## Chia Acidic mammalian chitinase, Rattus norvegicus [Q6RY07]

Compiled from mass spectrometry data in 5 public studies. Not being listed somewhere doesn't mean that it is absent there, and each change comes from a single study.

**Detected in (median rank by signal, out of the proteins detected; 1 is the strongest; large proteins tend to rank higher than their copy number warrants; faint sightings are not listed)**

* saliva; #41 of 360 (1 study)
* bronchoalveolar lavage fluid; #57 of 470 (1 study)
* intestinal fluid; #78 of 480 (1 study)
* neurointermediate lobe of pituitary; #980 of 7400 (2 studies, 850 to 1100)

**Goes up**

* 1.5 mg/m3 NM-403 MWCNT inhalation vs unexposed, 3 days after exposure, in bronchoalveolar lavage fluid of adult female Sprague Dawley rats: 3.9x (n=3)